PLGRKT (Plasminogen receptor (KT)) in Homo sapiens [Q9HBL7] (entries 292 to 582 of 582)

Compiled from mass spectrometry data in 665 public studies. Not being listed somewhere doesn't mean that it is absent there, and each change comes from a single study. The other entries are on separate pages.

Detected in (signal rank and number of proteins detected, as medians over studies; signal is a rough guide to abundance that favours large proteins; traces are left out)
- cortical organoids | #2900 of 4900 (3 studies, 2000 to 3000)
- vertebra | #3100 of 5700 (1 study)
- Caco-2 cells | #3500 of 7400 (1 study)
- UT-7 cells | #3200 of 5900 (1 study)
- exocrine pancreas parenchyma | #3200 of 5900 (1 study)
- peripheral blood leukemia cells | #3100 of 5600 (3 studies, 3100 to 3700)
- OV231 cells | #3500 of 7200 (1 study)
- skin fibroblasts | #3000 of 5100 (4 studies, 1700 to 5500)
- SUM159PT cells | #3300 of 6400 (2 studies, 2300 to 4300)
- CD34+ bone marrow cells | #2700 of 4100 (1 study)
- iPSC-derived endothelial cells | #3400 of 6700 (1 study)
- WaGa cells (Homo sapiens with Merkel cell polyomavirus) | #2700 of 4200 (1 study)
- OVCAR-3 cells | #3900 of 8700 (2 studies, 3300 to 4600)
- HEK293 cells | #3600 of 7200 (20 studies, middle half 2800 to 4100)
- HEL92.1.7 cells | #3200 of 5800 (1 study)
- Caco-2 cells (Homo sapiens with Severe acute respiratory syndrome coronavirus 2) | #3600 of 7400 (1 study)
- pancreatic islets | #3500 of 6900 (1 study)
- white matter | #3100 of 5200 (2 studies, 1700 to 4500)
- monocytes | #2600 of 3900 (1 study)
- SW620 cells | #3500 of 6800 (3 studies, 2700 to 4200)
- KM12L4a cells | #3200 of 5600 (1 study)
- cancer-associated fibroblasts | #3500 of 6700 (2 studies, 3500 to 3600)
- SK-OV-3 cells | #3000 of 4900 (2 studies, 2900 to 3100)
- cultured adipocytes | #3300 of 6000 (1 study)
- SEM cells | #3900 of 8100 (1 study)
- umbilical vein endothelial cells | #3400 of 6200 (2 studies, 2400 to 4400)
- iPSC-derived neural cells | #4000 of 8300 (1 study)
- lentoid bodies | #4100 of 8700 (1 study)
- bronchoalveolar lavage fluid | #3000 of 4600 (1 study)
- Ishikawa cells | #3600 of 6800 (1 study)
- stem cell-derived islets | #3000 of 4700 (1 study)
- hESC-derived organoids | #3700 of 7200 (1 study)
- TEX cells | #3600 of 6800 (1 study)
- HPNE cells | #3100 of 4900 (1 study)
- gastric cancer cell lines | #3900 of 7500 (1 study)
- aortic endothelial cells | #4100 of 8600 (1 study)
- telencephalic organoids | #3400 of 5900 (1 study)
- skull | #3200 of 5100 (1 study)
- PANC-1 cells | #3800 of 7200 (2 studies, 3100 to 4500)
- hTERT RPE-1 cells | #4000 of 7800 (2 studies, 3000 to 4900)
- QBI-293 cells | #3800 of 7000 (1 study)
- HUVEC | #4200 of 8500 (3 studies, 3000 to 5500)
- K029A cells | #3700 of 6600 (1 study)
- MFM223 and MDA-MB-231 cells | #3800 of 6900 (1 study)
- MCF10A cells | #3900 of 7300 (4 studies, 2900 to 4700)
- pluripotent stem cells | #3400 of 5600 (1 study)
- A673 cells | #3500 of 5900 (2 studies, 3300 to 3800)
- induced pluripotent stem cells | #4000 of 7800 (6 studies, 2900 to 5000)
- ML-2 cells | #3500 of 5800 (1 study)
- cultured cancer cells | #4200 of 8300 (1 study)
- tonsil | #3200 of 5000 (1 study)
- hippocampus | #3200 of 4700 (2 studies, 2700 to 3600)
- SNU-423 cells | #3800 of 6600 (1 study)
- high-grade glioma | #3100 of 4600 (1 study)
- kidney endothelial cells | #4300 of 8500 (1 study)
- U1 cells (Homo sapiens with Human immunodeficiency virus 1) | #3700 of 6400 (1 study)
- cancer cell lines | #3900 of 6900 (2 studies, 3700 to 4100)
- pelvis | #3500 of 5400 (1 study)
- MRC-5 cells (Homo sapiens with Simian adenovirus Y25 with Severe acute respiratory syndrome coronavirus 2) | #3600 of 5900 (1 study)
- embryonic stem cells | #4500 of 9300 (2 studies, 3300 to 5800)
- T-REx-293 cells | #4500 of 8900 (1 study)
- MRC-5 cells | #3700 of 5900 (1 study)
- dentate gyrus | #3300 of 4900 (1 study)
- Huh7 cells | #4100 of 7400 (5 studies, 1400 to 6400)
- HL-60 cells | #3600 of 5700 (3 studies, 3000 to 3600)
- embryoid bodies | #4700 of 9500 (1 study)
- CD34+ hematopoietic stem/progenitor cells | #4000 of 7000 (1 study)
- HFFF-TERT fibroblasts (Homo sapiens with Human betaherpesvirus 5) | #4300 of 7800 (1 study)
- CD8+ CAR-T cells | #3900 of 6400 (1 study)
- LS180 cells | #5100 of 11000 (1 study)
- NCI-H929 cells | #4500 of 8500 (1 study)
- WM239A cells | #4100 of 7200 (1 study)
- U251 cells | #4000 of 6600 (2 studies, 3800 to 4200)
- SW1990 cells | #4100 of 7000 (1 study)
- iPSC-derived cortical neurons | #3600 of 5500 (2 studies, 2800 to 4400)
- GP2d cells | #3900 of 6200 (1 study)
- pancreas | #3900 of 6300 (2 studies, 3500 to 4200)
- MCF7 and T47D cells | #4200 of 7400 (1 study)
- liver spheroids | #3800 of 5900 (1 study)
- HT-29 cells | #4500 of 8300 (4 studies, 650 to 5500)
- SW480 cells | #4500 of 7900 (1 study)
- fibroblasts (Homo sapiens with Human betaherpesvirus 5) | #4200 of 6900 (1 study)
- CA1 region of hippocampus | #3700 of 5300 (1 study)
- brain organoids (Homo sapiens with Oropouche virus) | #3600 of 5200 (1 study)
- pancreatic tumor | #4600 of 8200 (2 studies, 4000 to 5300)
- bronchial epithelial cells | #3800 of 5500 (1 study)
- SKM-1 cells | #4000 of 6000 (1 study)
- mesangial cells | #4300 of 6800 (1 study)
- SNU-C5 cells (Homo sapiens with Escherichia coli) | #4900 of 9100 (1 study)
- osteosarcoma cells | #4300 of 7100 (1 study)
- blastocyst | #3900 of 5800 (1 study)
- SNU-C5 cells | #4600 of 8000 (1 study)
- Merkel cell carcinoma xenograft tumor (Homo sapiens with Mus musculus) | #5400 of 11000 (1 study)
- iPSC-derived neuronal cells | #4600 of 7600 (1 study)
- PC-3 cells | #4400 of 6900 (5 studies, 3000 to 5600)
- prostate cancer organoids | #4400 of 7100 (1 study)
- testis | #4000 of 5700 (1 study)
- RS4;11 cells | #4000 of 5800 (1 study)
- SK-MEL-147 cells | #4800 of 8000 (1 study)
- NCI-H1975 cells | #4800 of 7900 (1 study)
- MEL202 R625G-DEG cells | #4800 of 7900 (1 study)
- iPSC-derived cardiac cells | #4500 of 6800 (1 study)
- Flp-In 293 cells | #4700 of 7700 (1 study)
- cholangiocytes | #4700 of 7500 (1 study)
- NALM-6 cells | #4900 of 8100 (1 study)
- RCC4 cells | #4300 of 6300 (1 study)
- 1BR3-hTERT cells | #4700 of 7400 (1 study)
- BJ-5ta cells | #4400 of 6400 (1 study)
- EBC-1 cells | #4700 of 7100 (1 study)
- HCT116 cells | #5300 of 9000 (3 studies, 4500 to 6400)
- urothelial cells | #4900 of 7500 (1 study)
- trophectoderm-like cells | #5300 of 8600 (1 study)
- MDA-MB-468 cells | #5900 of 11000 (1 study)
- urothelial cells (Homo sapiens with BK polyomavirus) | #4900 of 7500 (1 study)
- K562 cells | #4700 of 7000 (3 studies, 3800 to 5100)
- D283 Med cells | #5600 of 9600 (1 study)
- BT-20 cells | #5200 of 8100 (1 study)
- KYSE-270 cells | #5200 of 8300 (1 study)
- HaCaT cells | #5300 of 8400 (3 studies, 840 to 5400)
- Mast97 cells | #5400 of 8700 (1 study)
- brain endothelial cells | #5400 of 8500 (1 study)
- renal proximal tubular epithelial cells (Homo sapiens with BK polyomavirus) | #5100 of 7500 (1 study)
- renal proximal tubular epithelial cells | #5100 of 7500 (1 study)
- KCNR cells | #5600 of 8700 (1 study)
- 1321N1 cells | #6200 of 11000 (1 study)
- KBM-7 cells | #5200 of 7500 (1 study)
- LM2 cells | #5100 of 7400 (1 study)
- MAST109 cells | #6000 of 8700 (1 study)

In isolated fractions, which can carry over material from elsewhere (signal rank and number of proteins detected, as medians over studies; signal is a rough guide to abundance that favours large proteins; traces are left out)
- Jurkat cells, SMA-resistant membranes | #22 of 1500 (1 study)
- P493-6 cells, membranes | #160 of 2700 (1 study)
- retina, lysis buffer extract | #390 of 4400 (1 study)
- NCI-H358 tumoroids, extracellular matrix extract | #300 of 2500 (1 study)
- IMR-90 cells, soluble fraction | #630 of 7100 (1 study)
- 16HBE14o- cells, microvesicles | #510 of 3800 (1 study)
- SHEP21N cells, membranes | #520 of 3200 (1 study)
- HAP1 cells, mitochondria | #500 of 2700 (1 study)
- retina, RIPA buffer extract | #660 of 4600 (1 study)
- IMR-90 cells, insoluble fraction | #840 of 7300 (1 study)
- kidney tubulointerstitium, cellular fraction | #460 of 2000 (1 study)
- HL-60 cells, SMA-resistant membranes | #390 of 1400 (1 study)
- HEK293T cells, mitochondria | #560 of 2700 (2 studies, 490 to 630)
- hippocampus, lysis buffer extract | #720 of 4300 (1 study)
- glomerulus, cellular fraction | #640 of 2300 (1 study)
- NCI-H358 cells in decellularized lung scaffold, extracellular matrix extract (Homo sapiens with Rattus norvegicus) | #730 of 3000 (1 study)
- neuroblastoma xenograft, plasma membrane | #920 of 4300 (1 study)
- U2OS cells, chromatin | #840 of 3100 (1 study)
- iPSC-derived cardiac fibroblast matrix, decellularized extracellular matrix | #1300 of 5700 (1 study)
- hippocampus, RIPA buffer extract | #1200 of 4200 (1 study)
- glioblastoma cells, mitochondria-associated membranes | #1700 of 7500 (1 study)
- HEK293 cells, mitochondria | #1800 of 7000 (2 studies, 1600 to 2000)
- engineered vascular tissue, soluble extract | #2000 of 8100 (1 study)

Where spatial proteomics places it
- mitochondrion (UniProt gives cell membrane) | NCI-H1568 cells, NCI-H1975 cells, NCI-H2009 cells, NCI-H727 cells, Flp-In 293 cells, MRC-5 cells, HFFF2 cells, fibroblasts, U2OS cells, HEK293 cells, SGBS adipocytes, THP-1 cells, iNeurons, A549 cells

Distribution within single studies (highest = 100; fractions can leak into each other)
- HCC1954 cells 100, HCC70 cells 62, HCC1937 cells 45, BT-549 cells 42, down to MCF7 cells 27
- HCC38 cells 100, T47D cells 76, SUM149PT cells 75, MDA-MB-157 cells 62, down to MCF7 cells 40
- RKO cells 100, induced pluripotent stem cells 55, HT-29 cells 46
- foreskin fibroblasts 100, embryoid bodies 54, embryonic stem cells 36
- HL-60 cells 100, SET-2 cells 76, UT-7 cells 62, HEL92.1.7 cells 59, down to MM6 cells 19
- RPMI-7951 cells 100, A375 cells 89, SH-4 cells 63, G-361 cells 59, down to SK-MEL-3 cells 20
- BE-13 cells 100, TALL-104 cells 97, PEER cells 90, Kasumi-10 cells 86, down to NALL-1 cells 25
- SU.86.86 cells 100, KYSE-270 cells 30, TT cells 23, COR-L24 cells 10
- Jurkat cells 100, CAL-33 cells 80, SK-N-AS cells 59, HEK293T cells 45
- adipocytes 100, white adipose tissue 43, stromal vascular fraction 36
- SNU-182 cells 100, SNU-387 cells 39, HepG2 cells 28, HuH-6 cells 26, down to PH5CH hepatocytes 11
- SK-MEL-2 cells 100, Jurkat cells 91, BLM cells 91, LPS141 cells 90, down to K562 cells 12
- LNCaP cells 100, Jurkat cells 27, U2OS cells 21, RKO cells 18, down to K562 cells 1
- SNU-182 cells 100, SNU-387 cells 38, HepG2 cells 28, Huh-6 cells 26, down to PH5CM-LTb1 cells 5
- astrocytes 100, GIN31 cells 69, GIN28 cells 60, GIN8 cells 35
- astrocytes membranes 100, GIN31 cells membranes 63, GIN28 cells membranes 59, GIN8 cells membranes 43
- ES-2 cells 100, KURAMOCHI cells 91, JHOC-5 cells 73, NIH:OVCAR-3 cells 71, down to A2780 cells 37
- MOLM-16 cells 100, NOMO-1 cells 20, K562 cells 8
- fractions of MDA-MB-231 cells: motile vesicles 100, blebbisomes 71, large extracellular vesicles 24

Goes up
- 22Rv1 prostate cancer cells vs benign RWPE-1 cells, both in MEM — human 22Rv1 prostate cancer cells vs human RWPE-1 benign prostate epithelial cells — 5.3-fold (n=3)
- osteogenic induction for 14 days vs growth medium (day 0), mock control cells — human ASC/TERT1 adipose-derived mesenchymal stem cells carrying an empty vector — 1.6-fold (n=3)
- adipogenic differentiation (14 days) vs undifferentiated — human bone marrow-derived mesenchymal stromal cells expanded in culture — 3.4-fold (n=5)
- triple-negative breast tumor vs matched adjacent non-tumor tissue — surgically resected breast tissue from patients with triple-negative breast cancer — 1.6-fold (n=9)
- doxycycline-induced EWSR1-FLI1 knockdown vs untreated — human CHLA-10 Ewing sarcoma cells with doxycycline-inducible EWSR1-FLI1 shRNA — 1.6-fold (n=3)
- cortical organoids (IDMA medium) vs undifferentiated iPSCs — 10-week cortical organoids differentiated from human induced pluripotent stem cells vs human induced pluripotent stem cells (UCLiOO017-A-1 line) — quantified only in IDMA organoid (n=3)
- cortical organoids (BrainPhys medium) vs undifferentiated iPSCs — 10-week cortical organoids differentiated from human induced pluripotent stem cells vs human induced pluripotent stem cells (UCLiOO017-A-1 line) — quantified only in BrainPhys organoid (n=3)
- 60 days of differentiation vs undifferentiated stem cells — human neocortex-derived neuroepithelial stem cell cultures — 2.3-fold (n=3)
- 90 days of differentiation vs undifferentiated stem cells — human neocortex-derived neuroepithelial stem cell cultures — 1.9-fold (n=3)
- 120 days of differentiation vs undifferentiated stem cells — human neocortex-derived neuroepithelial stem cell cultures — 3.5-fold (n=2)
- rosiglitazone vs solvent control — adipocytes differentiated in culture from stromal vascular fraction cells of human subcutaneous adipose tissue — 1.9-fold (n=7)
- embryoid body differentiation vs undifferentiated stem cells — embryoid bodies differentiated from human HS980 embryonic stem cells vs human HS980 embryonic stem cells — 1.5-fold (n=3)
- 5 µM FRB44 vs untreated — patient-derived GNS166 glioma stem cells cultured as adherent neural stem cell cultures — 1.9-fold (n=4)
- 5 µM FRB56 vs untreated — patient-derived GNS166 glioma stem cells cultured as adherent neural stem cell cultures — 1.8-fold (n=4)
- YRDC knockdown vs control knockdown, both in high threonine medium — human GSC456 glioblastoma stem cells — 1.7-fold (n=4)
- venetoclax-azacitidine resistant subline vs parental — human HL-60 acute myeloid leukemia cells — 1.9-fold (n=4)
- sodium butyrate (0.5 mM, 5 days) vs undifferentiated — human HL-60 clone 15 cells — 1.8-fold (n=4)
- sodium butyrate plus IL-5 (5 days) vs undifferentiated — human HL-60 clone 15 cells — 1.8-fold (n=4)
- narciclasine (24 h) vs DMSO — human HMC3 microglial cells — 1.5-fold (n=3)
- Torin2 (24 h) vs DMSO — human HMC3 microglial cells — 1.7-fold (n=3)
- MERS-CoV infection (24 h) vs mock — human Huh7 hepatoma cells — 1.4-fold (n=3)
- day 7 vs day 0 of differentiation — human imBMEP-A immortalized bone marrow erythroid progenitor cells — 32-fold (n=8)
- replicative senescent vs proliferative, both ATP-supplemented — NP-40-insoluble fraction of human IMR90 lung fibroblasts — 2.5-fold (n=4)
- Ngn2-induced neurons (18 days) vs hiPSCs — human hiPSC-derived Ngn2-induced neurons vs human hiPSCs — 4.4-fold (n=2)
- day 1 vs day 0 of neuronal differentiation — H9 human embryonic stem cells differentiating into induced neurons by NGN2 induction — 1.7-fold (n=2)
- day 2 vs day 0 of neuronal differentiation — H9 human embryonic stem cells differentiating into induced neurons by NGN2 induction — 2.1-fold (n=2)
- day 4 vs day 0 of neuronal differentiation — H9 human embryonic stem cells differentiating into induced neurons by NGN2 induction — 3.4-fold (n=2)
- day 6 vs day 0 of neuronal differentiation — H9 human embryonic stem cells differentiating into induced neurons by NGN2 induction — 4.3-fold (n=2); this study has 3 more such comparisons
- day 7 of neuronal induction vs undifferentiated iPSCs — human iPSC-derived cells carrying doxycycline-inducible NGN2, cultured feeder-free — 1.9-fold (n=3)
- day 14 of neuronal induction vs undifferentiated iPSCs — human iPSC-derived cells carrying doxycycline-inducible NGN2, cultured feeder-free — 2.3-fold (n=3)
- day 17 of differentiation vs day 0 — human induced pluripotent stem cells differentiated into keratinocytes in culture — 2.5-fold (n=5)
- apical-out suspension culture vs Matrigel culture, both in differentiation medium for 6 days — human jejunal enteroids derived from adult stem cells — 2.3-fold (n=4)
- activation for 6 h vs unstimulated — human Jurkat T cells — 1.6-fold (n=3)
- activation for 18 h vs unstimulated — human Jurkat T cells — 2.3-fold (n=3)
- differentiation day 2 (48 h) vs proliferating myoblasts (day -1) — immortalized human KM155C25 skeletal muscle satellite cells — 1.3-fold (n=3)
- differentiation day 3 (72 h) vs proliferating myoblasts (day -1) — immortalized human KM155C25 skeletal muscle satellite cells — 1.6-fold (n=3)
- differentiation day 4 (96 h) vs proliferating myoblasts (day -1) — immortalized human KM155C25 skeletal muscle satellite cells — 1.7-fold (n=3)
- hepatocellular carcinoma vs intrahepatic cholangiocarcinoma on normal liver — fresh-frozen tumour tissue from patients with liver or bile duct cancers — 3.1-fold (n=6)
- LNCaP prostate cancer cells vs benign RWPE-1 cells, both in MEM — human LNCaP prostate cancer cells vs human RWPE-1 benign prostate epithelial cells — 11-fold (n=3)
- compound T (48 h) vs DMSO — human LNCaP cells — 1.6-fold (n=3)
- day 15 of differentiation vs day 0, wild type — human LUHMES cells differentiated towards neurons in culture — 2.7-fold (n=3)
- TGF-β1 (10 days) vs untreated — human MCF10A cells — 1.8-fold (n=2)
- long-term estrogen-deprived (LTED) vs parental, both serum-starved and unstimulated — human MCF7 breast cancer cells — 3-fold (n=3)
- tamoxifen-resistant (TAMR) vs parental, both serum-starved and unstimulated — human MCF7 breast cancer cells — 2.1-fold (n=3)
- long-term estrogen-deprived (LTED) cells in their own estrogen-free medium vs parental cells in normal medium — human MCF7 breast cancer cells — 3-fold (n=3)
- tamoxifen-resistant (TAMR) cells with 4-hydroxytamoxifen vs parental cells in normal medium — human MCF7 breast cancer cells — 1.6-fold (n=3)
- long-term estrogen deprivation vs parental regular medium — human MCF7 breast cancer cells — 3.4-fold (n=3)
- radioresistant vs parental (radiosensitive) — human MDA-MB-231 triple-negative breast cancer cells — 1.9-fold (n=3)
- DOT1L inhibitor plus EZH2 inhibitor vs DMSO — human OCI-Ly8 diffuse large B cell lymphoma cells — 1.8-fold (n=4)
- doxycycline-induced CDS2 knockout vs DMSO vehicle — human OMM2.5 uveal melanoma cells expressing Cas9 with a doxycycline-inducible CDS2 sgRNA — 1.4-fold (n=3)
- day 59 duct-like organoids vs day 13 pancreatic progenitors — pancreatic cells differentiated in vitro from human embryonic stem cell line HUES8 — 2-fold (n=3)
- signet ring carcinoma cells vs non-cancerous epithelial cells — laser-microdissected cells from formalin-fixed prostate tissue of a patient with signet ring cell carcinoma — 1.6-fold (n=3)
- day 8 vs day 0 of neuronal induction, 2D culture — human ReNcell neural stem cells differentiated into neurons — 2.5-fold (n=2)
- day 18 vs day 0 of neuronal induction, 2D culture — human ReNcell neural stem cells differentiated into neurons — 2.3-fold (n=2)
- day 3 vs day 0 of neuronal induction, 3D culture — human ReNcell neural stem cells differentiated into neurons — 1.5-fold (n=2)
- day 8 vs day 0 of neuronal induction, 3D culture — human ReNcell neural stem cells differentiated into neurons — 2.1-fold (n=2)
- day 18 vs day 0 of neuronal induction, 3D culture — human ReNcell neural stem cells differentiated into neurons — 2.6-fold (n=2)
- 10 µM TBBPA vs DMSO (8 days) — in vitro differentiated human SGBS adipocytes — 1.7-fold (n=4)
- FT671 vs DMSO, undifferentiated — human SH-SY5Y neuroblastoma cells — 2.5-fold (n=3)
- retinoic acid in 10% FBS for 6 days vs undifferentiated — human SH-SY5Y neuroblastoma cells — 7.8-fold (n=3)
- retinoic acid then retinoic acid plus TPA in 10% FBS for 6 days vs undifferentiated — human SH-SY5Y neuroblastoma cells — 4-fold (n=3)
- retinoic acid in 3% FBS for 6 days vs undifferentiated — human SH-SY5Y neuroblastoma cells — 6.1-fold (n=3)
- differentiation for 10 days vs undifferentiated, wild type — human SH-SY5Y neuroblastoma cells — 1.9-fold (n=3)
- CDS2 knockout vs control sgRNA — human SK-MEL-2 melanoma cells — 1.6-fold (n=4)
- 500 nM decitabine vs untreated — human SKOV3-IP1 ovarian cancer cells — 2.2-fold (n=3)
- MZ1-resistant vs parental — human SUM159 breast cancer cells — 2.1-fold (n=4)
- SW620 vs SW480 cells — human SW620 colorectal adenocarcinoma cells vs human SW480 colorectal adenocarcinoma cells — 1.9-fold (n=3)
- day 60 vs day 40 — intact dorsal forebrain-enriched telencephalic organoids grown from human H9 embryonic stem cells — 1.9-fold (n=3)
- PMA-differentiated M0 macrophages vs undifferentiated THP-1 monocytes — PMA-differentiated human THP-1 macrophages vs human THP-1 cells — 3.1-fold (n=3)
- 2% DMSO vs N2B27 medium without DMSO — human naive pluripotent stem cells differentiated in 2D culture toward trophectoderm — 1.6-fold
- DON plus prostratin vs untreated — human U1 promonocytic cells latently infected with HIV-1 — 1.3-fold (n=3)
- DON vs untreated — human U937 promonocytic cells — 1.4-fold (n=3)
- DON plus prostratin vs untreated — human U937 promonocytic cells — 1.4-fold (n=3)

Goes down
- FBL knockdown vs scrambled control, 96 h — cultured human cells — 1.4-fold (n=3)
- BRG1 knockout after 8 months vs early time point — human HCT116 colorectal cancer cells — 1.4-fold (n=2)
- CB093 (24 h) vs DMSO — human HCT-116 colon cancer cells — 2-fold (n=4)
- indisulam (24 h) vs DMSO — human HCT116 cells — 1.6-fold (n=6)
- 25 µM mitragynine (24 h) vs DMSO vehicle — human HT-29 colorectal adenocarcinoma cells — quantified only in vehicle control (n=5)
- lesional psoriasis skin vs healthy control skin — laser-microdissected inner epidermis (excluding stratum corneum) of human skin biopsies — 1.7-fold (n=8)
- day 21 of differentiation vs day 0 iPSCs — human Ff-I01 iPSCs differentiated into hepatocyte-like cells in 2D culture — 1.9-fold (n=3)
- chronic BRAF-inhibitor resistant vs parental, both DMSO-treated — human K029A melanoma cells — 1.4-fold (n=3)
- aortic valve stenosis vs mitral valve regurgitation — left ventricular myocardial tissue of human adults — 1.5-fold (n=17)
- MALAT1 knockdown vs negative control — human LM3 hepatocellular carcinoma cells — quantified only in control (n=3)
- radioresistant OE33R vs parental radiosensitive OE33P — human OE33 oesophageal adenocarcinoma cells — 2.7-fold (n=4)
- JNJ-64619178 plus indisulam (96 h) vs DMSO — human PSN1 pancreatic cancer cells — 3.9-fold (n=8)
- 48 h after enzymatic dissociation vs undissociated monolayer — human induced pluripotent stem cell-derived retinal pigment epithelium monolayers — 1.6-fold (n=3)
- palbociclib alone (enlarged) vs palbociclib plus Torin1 for 6 days — human RPE1 cells arrested in G1 with palbociclib — 1.5-fold (n=3)
- 50 nM IMP1088 for 18 h vs DMSO — membrane protein fraction (Triton X-114 detergent phase) of human SHEP21N neuroblastoma cells — 1.7-fold (n=3)
- H2O2 (60 min) vs untreated — chromatin fraction of human U2OS cells — 1.7-fold (n=4)

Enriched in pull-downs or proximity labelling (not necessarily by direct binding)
- ARNTL pull-down vs IgG, enzalutamide-resistant 42D cells — RIME pull-downs from human 42D enzalutamide-resistant prostate cancer cells — 34-fold (n=4)
- AGT-Mi-expressing cells vs untransfected cells, anti-AGT pull-down — anti-AGT immunoprecipitates from human HEK293 cells — 2.4-fold (n=3)
- FLAG-TOM20 pull-down vs control pull-down — anti-FLAG pull-downs of mitochondria from human HEK293 Flp-In T-REx cells — 6.3-fold (n=4)
- TOMM22-FLAG pull-down vs empty vector control — anti-FLAG pull-downs from mitochondria of human HEK293T cells — quantified only in TOMM22-FLAG (n=3)
- TOMM22-FLAG pull-down vs empty vector pull-down — anti-FLAG pull-downs from mitochondria of human HEK293T cells — 39-fold (n=4)
- TOMM22-FLAG pull-down vs empty vector pull-down, both after tBu-PhoX crosslinking — anti-FLAG pull-downs from mitochondria of human HEK293T cells — quantified only in TOMM22-FLAG crosslinked (n=5)
- VPS72 antibody IP vs GFP antibody IP — native mononucleosome chromatin immunoprecipitates from human HEK293T cells — quantified only in VPS72 IP (n=2)
- AFG3L2-His pull-down vs cells without His-tagged bait — anti-His pull-downs from human HEK293T Flp-In T-REx cells after DSP cross-linking and digitonin lysis — 15-fold (n=4)
- AFG3L2 E408Q-His pull-down vs cells without His-tagged bait — anti-His pull-downs from human HEK293T Flp-In T-REx cells after DSP cross-linking and digitonin lysis — 9.2-fold (n=4)
- ARNTL pull-down vs IgG, cells treated with enzalutamide for 48 h — RIME pull-downs from human LNCaP prostate cancer cells — 28-fold (n=4)

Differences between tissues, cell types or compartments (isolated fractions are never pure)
- primary adipocytes vs stromal vascular fraction — Homo sapiens — 2.7-fold higher (n=7)
- blood outgrowth endothelial cells vs umbilical vein endothelial cells, both untreated — Homo sapiens — 2.4-fold higher (n=3)
- density fraction 7 (mitochondria-enriched EVs) vs fraction 4 (endo-lysosomal-enriched EVs) — extracellular vesicles isolated by density gradient from postmortem brain tissue of individuals with Alzheimer's disease — 7.5-fold higher (n=8)
- membrane/organelle fraction vs cytosol, resting cells — Homo sapiens CD4+ T cells — 6.3-fold higher (n=3)
- cultured fibroblasts vs cultured keratinocytes — Homo sapiens — 2.8-fold lower (n=5)
- foreskin fibroblasts vs HS980 embryonic stem cells — Homo sapiens — 2.8-fold higher (n=3)
- nuclear vs cytoplasmic fraction, mock-infected — Homo sapiens foreskin fibroblasts — quantified only in Nucleus mock (n=3)
- immortalized HCMEC/D3 cells vs primary HBMVEC — Homo sapiens — 2-fold higher (n=3)
- hepatic stellate cells vs hepatocytes — Homo sapiens — 4.2-fold lower (n=3)
- HepG2 cells vs PH5CH hepatocytes — Homo sapiens — 2.4-fold higher (n=3)
- KURAMOCHI vs OVSAHO cells — Homo sapiens — 2.4-fold higher (n=6)
- CD44-negative GLAST-negative oligodendrocyte-like cells vs CD44-positive GLAST-positive astrocyte-like cells — sorted cells of the IDH1-mutant astrocytoma-derived line LGG275 after growth factor withdrawal — 1.6-fold lower (n=3)
- MoVes vs small EVs — extracellular vesicles from human MDA-MB-231 breast cancer cells — quantified only in MoVes (n=3)
- hSYN1::dTomato+ neurons vs SOX2::EGFP+ progenitors at day 60 — Homo sapiens — 1.3-fold higher (n=3)
- hSYN1::dTomato+ neurons vs SOX2::EGFP+ progenitors at day 90 — Homo sapiens — 1.4-fold higher (n=3)
- PC3 vs 22RV1 cells, both vehicle controls in full medium — Homo sapiens — 7.4-fold lower (n=2)
- RKO cells vs iPSCs — Homo sapiens — 1.8-fold higher (n=3)
- type II vs type I fibers, before training — Homo sapiens skeletal muscle — 1.8-fold lower (n=12)
- type II vs type I fibers, before training — Homo sapiens skeletal muscle — 1.5-fold lower (n=12)
- skull vs pelvis — Homo sapiens — 1.6-fold higher (n=15)
- type 2 vs type 1 fibres, before training — Homo sapiens — quantified only in placebo pre (n=4)